Title: MYBPC3 – Myosin-binding protein C, cardiac-type in Homo sapiens [Q14896]

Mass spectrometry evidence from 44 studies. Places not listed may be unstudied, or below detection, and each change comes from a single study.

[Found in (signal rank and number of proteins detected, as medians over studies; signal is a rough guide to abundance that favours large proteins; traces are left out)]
• heart left ventricle	no. 7 of 3100 (5 studies, 5 to 26)
• left atrial appendage	no. 7 of 2200 (1 study)
• left ventricle	no. 11 of 5000 (5 studies, 7 to 89)
• right atrium	no. 14 of 5200 (2 studies, 11 to 16)
• left atrium	no. 15 of 5300 (1 study)
• interventricular septum	no. 23 of 5400 (1 study)
• heart	no. 19 of 2800 (5 studies, 12 to 50)
• myocardium	no. 25 of 2800 (1 study)
• right atrial appendage	no. 60 of 3900 (1 study)
• stem cell-derived cardiomyocyte aggregates	no. 70 of 4000 (1 study)
• cardiac organoids	no. 110 of 5200 (2 studies, 93 to 120)
• cardiac microtissue	no. 110 of 3300 (1 study)
• iPSC-derived cardiomyocytes	no. 150 of 4600 (8 studies, middle half 32 to 1500)
• left ventricle myocardium	no. 150 of 2700 (3 studies, 9 to 310)
• iPSC-derived cardioids	no. 260 of 4600 (1 study)
• right ventricle myocardium	no. 220 of 2600 (1 study)
• iPSC-derived cardiac cells	no. 520 of 6800 (1 study)
• mitral valve	no. 300 of 1900 (2 studies, 210 to 380)
• skeletal muscle	no. 1900 of 4600 (2 studies, 970 to 2800)
• HEK293 cells	no. 4500 of 8200 (1 study)
• HepG2 cells	no. 5100 of 7800 (1 study)
• A549 cells	no. 5600 of 8200 (1 study)

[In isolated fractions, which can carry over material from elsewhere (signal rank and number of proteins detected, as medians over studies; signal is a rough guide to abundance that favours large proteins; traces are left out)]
• left ventricle, extracellular matrix	no. 31 of 190 (1 study)

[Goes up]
• day 60 vs day 5 of maturation, wild type [human iPSC-derived cardiomyocytes]: 760× (n=3)
• day 60 vs day 5 of maturation, cTnC D65A mutant [human iPSC-derived cardiomyocytes]: 530× (n=3)

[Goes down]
• HFrEF with right ventricular dysfunction vs non-failing donor hearts [right ventricular myocardium of human hearts]: 1.5× (n=10)

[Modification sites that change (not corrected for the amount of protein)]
• K1242 ubiquitylation (GlyGly on lysine) (Q14896): atrial fibrillation vs sinus rhythm [left atrial appendage tissue of patients undergoing cardiac valve surgery]: 1.6× lower (n=3)
• K185 ubiquitylation (GlyGly on lysine) (Q14896): atrial fibrillation vs sinus rhythm [left atrial appendage tissue of patients undergoing cardiac valve surgery]: 1.9× lower (n=3)
• K312 ubiquitylation (GlyGly on lysine) (Q14896): atrial fibrillation vs sinus rhythm [left atrial appendage tissue of patients undergoing cardiac valve surgery]: 3.1× lower (n=3)
• S212 phosphorylation (Q14896): advanced heart failure vs non-failing control [left ventricle myocardium of adult humans]: 1.9× lower (n=8)
• S284 phosphorylation (Q14896): advanced heart failure vs non-failing control [left ventricle myocardium of adult humans]: 2.4× lower (n=8)
• S286 phosphorylation (Q14896): advanced heart failure vs non-failing control [left ventricle myocardium of adult humans]: 3.7× lower (n=8)
• S304 phosphorylation (Q14896): advanced heart failure vs non-failing control [left ventricle myocardium of adult humans]: 2.2× lower (n=8)
• S424 phosphorylation (Q14896): advanced heart failure vs non-failing control [left ventricle myocardium of adult humans]: 2.5× lower (n=8)
• S708 phosphorylation (Q14896): advanced heart failure vs non-failing control [left ventricle myocardium of adult humans]: 1.8× lower (n=8)